Polybromo 1,-like (pbrm1l), Danio rerio [E7EZ71]

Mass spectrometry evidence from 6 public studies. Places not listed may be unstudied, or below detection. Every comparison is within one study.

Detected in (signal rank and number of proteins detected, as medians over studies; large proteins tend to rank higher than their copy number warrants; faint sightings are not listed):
heart — #750 of 1200 (1 study)
embryo — #2400 of 5700 (2 studies, 2400 to 2500)
larval trunk — #3600 of 5700 (1 study)
larva — #3800 of 6000 (1 study)
PAC2 cells — #4100 of 6400 (1 study)